mrpl6 (Large ribosomal subunit protein uL6m) in Neurospora crassa [Q7RZF0]

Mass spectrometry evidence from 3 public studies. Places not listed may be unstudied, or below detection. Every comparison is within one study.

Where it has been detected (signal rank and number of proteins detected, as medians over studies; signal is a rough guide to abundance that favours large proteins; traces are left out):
• cultured cells — no. 1100 of 3200 (2 studies, 820 to 1300)
• mycelium — no. 1500 of 3600 (1 study)
• conidia — no. 1900 of 3600 (1 study)